## Macaca fascicularis Protein NDRG1 (Ndrg1)

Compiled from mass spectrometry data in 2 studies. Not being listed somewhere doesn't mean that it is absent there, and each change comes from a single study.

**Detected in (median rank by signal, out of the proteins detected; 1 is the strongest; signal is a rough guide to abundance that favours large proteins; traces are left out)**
  spinal cord	no. 230 of 5200 (1 study)
  cerebral cortex	no. 570 of 5300 (1 study)

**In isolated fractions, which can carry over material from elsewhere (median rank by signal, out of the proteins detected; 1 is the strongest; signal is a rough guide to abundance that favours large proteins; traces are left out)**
  cerebral cortex, synaptosomes	no. 560 of 7900 (1 study)